Putative hemolysin (PA14_01490) in Pseudomonas aeruginosa

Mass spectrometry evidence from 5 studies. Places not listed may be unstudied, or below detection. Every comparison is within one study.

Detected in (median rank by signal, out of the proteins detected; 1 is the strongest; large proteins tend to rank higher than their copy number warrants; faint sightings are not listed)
* pellicle biofilm  no. 210 of 1800 (1 study)

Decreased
* Pseudomonas aeruginosa PA14 cultures; SsoPox W263I lactonase vs inactive SsoPox 5A8: 1200x (n=4)
* Pseudomonas aeruginosa PA14 cultures; GcL lactonase vs inactive SsoPox 5A8: 11x (n=4)
* Pseudomonas aeruginosa PA14 cultures; SsoPox W263I plus GcL lactonases vs inactive SsoPox 5A8: 1300x (n=4)
* Pseudomonas aeruginosa PA14 cells grown in metal-replete chemically defined medium; 10 µM calprotectin vs untreated: 2x (n=5)
* Pseudomonas aeruginosa UCBPP-PA14 cells in MOPS minimal medium; nutrient-replete growth vs 48 h nitrogen starvation: 21x (n=4)
* Pseudomonas aeruginosa PA14 liquid cultures; 3 h vs 1 h of growth: 4.5x (n=4)
* Pseudomonas aeruginosa PA14 liquid cultures; 6 h vs 1 h of growth: 1.6x (n=4)